# Rhodotorula toruloides RHTO_02519 (Alcohol dehydrogenase)

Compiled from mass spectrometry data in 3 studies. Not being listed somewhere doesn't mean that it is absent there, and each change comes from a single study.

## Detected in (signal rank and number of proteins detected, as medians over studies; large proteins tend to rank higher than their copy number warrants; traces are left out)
- cultured cells  rank 1300 of 3100 (1 study)

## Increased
- Rhodotorula toruloides CBS 14 cells grown in batch bioreactor cultures under nitrogen limitation | xylose vs glucose as sole carbon source | 2.2-fold (n=3)
- Rhodotorula toruloides CCT 7815 cells grown in batch bioreactors in chemically defined mineral medium | xylose vs glucose as carbon source, exponential phase | 6.7-fold (n=2)